**Oryza sativa BIP1 – Heat shock 70 kDa protein BIP1**

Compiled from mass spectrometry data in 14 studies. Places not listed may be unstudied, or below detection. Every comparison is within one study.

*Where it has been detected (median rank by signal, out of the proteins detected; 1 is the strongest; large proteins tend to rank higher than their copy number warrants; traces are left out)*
seed  #6 of 6000 (1 study)
anther  #6 of 1700 (1 study)
shoot  #67 of 4300 (1 study)
shoot (Oryza sativa with Rhizoctonia solani)  #69 of 4300 (1 study)
leaf (Oryza sativa with Magnaporthe oryzae)  #110 of 2300 (1 study)
leaf  #210 of 4500 (8 studies, middle half 170 to 330)
seedling  #270 of 4200 (1 study)
cultured cells  #230 of 1900 (1 study)
leaf (Oryza sativa with Schizotetranychus oryzae)  #300 of 510 (1 study)

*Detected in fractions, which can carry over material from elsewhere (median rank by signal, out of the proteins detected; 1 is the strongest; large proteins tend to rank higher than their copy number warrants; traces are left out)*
mature grain, starch granules  #24 of 1200 (1 study)
shoot, extracellular vesicles  #110 of 3900 (1 study)
etiolated seedling, plasma membrane  #66 of 1500 (1 study)
leaf, plasma membrane  #84 of 2000 (1 study)
shoot, extracellular vesicles (Oryza sativa with Rhizoctonia solani)  #110 of 3300 (1 study)
leaf sheath, plasma membrane  #170 of 1900 (1 study)

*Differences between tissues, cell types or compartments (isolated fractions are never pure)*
Oryza sativa | seed vs leaf | 10-fold higher (n=3)